Title: Arabidopsis thaliana MAM3, Methylthioalkylmalate synthase 3, chloroplastic [Q9FN52]

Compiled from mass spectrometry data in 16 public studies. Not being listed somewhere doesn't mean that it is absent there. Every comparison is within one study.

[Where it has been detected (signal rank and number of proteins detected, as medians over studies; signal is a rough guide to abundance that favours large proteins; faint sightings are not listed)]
whole plant	#810 of 4900 (3 studies, 700 to 6100)
root	#1100 of 5700 (6 studies, 630 to 3400)
seedling	#1100 of 5800 (5 studies, 420 to 3200)
shoot	#2100 of 5300 (2 studies, 1900 to 2300)

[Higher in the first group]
proUBQ10::sfGFP-MfnG (OMY-producing) vs wild type — roots of 14-day-old Arabidopsis thaliana seedlings grown on MS Gelzan plates — 2.8x (n=3)
nitrogen starvation vs control with nitrogen — Arabidopsis thaliana Col-0 plants — 1.7x (n=4)

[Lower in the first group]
150 mM NaCl (24 h) vs control medium — roots of 21-day-old Arabidopsis thaliana Col-0 seedlings — 2.8x (n=3)
ctu2 mutant vs wild type — roots of 15-day-old Arabidopsis thaliana seedlings — 1.6x (n=6)
cycloheximide (24 h) vs no cycloheximide (24 h), wild type — 15-day-old Arabidopsis thaliana Col-0 seedlings grown on MS agar with 1% sucrose — 2.8x (n=5)
carbon starvation vs control with carbon — Arabidopsis thaliana Col-0 plants — 2.3x (n=4)
carbon starvation vs control with carbon, in atg5 knockout — Arabidopsis thaliana plants — 2.3x (n=4)
carbon starvation vs control with carbon, in atg7 knockout — Arabidopsis thaliana plants — 3x (n=4)
carbon starvation vs control with carbon, in atg8 nine-gene mutant — Arabidopsis thaliana plants — 2.9x (n=4)

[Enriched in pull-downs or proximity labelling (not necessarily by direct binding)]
Turbo-FMT pull-down vs Turbo-YFP pull-down — streptavidin pull-downs of biotinylated proteins from Arabidopsis thaliana seedlings — 6.8x (n=2)